rpf1 Ribosome production factor 1 in Danio rerio

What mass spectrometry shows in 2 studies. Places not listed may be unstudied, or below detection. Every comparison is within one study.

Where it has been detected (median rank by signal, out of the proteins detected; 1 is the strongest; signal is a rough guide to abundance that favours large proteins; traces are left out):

embryo  #3600 of 7700 (1 study)
PAC2 cells  #4000 of 6400 (1 study)

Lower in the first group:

day 28 (late stationary phase) vs day 4 (early exponential phase) [zebrafish PAC2 embryonic cell line cultured cells]: 2-fold (n=3)
day 18 (early stationary phase) vs day 7 (mid-exponential phase) [zebrafish PAC2 embryonic cell line cultured cells]: 1.7-fold (n=3)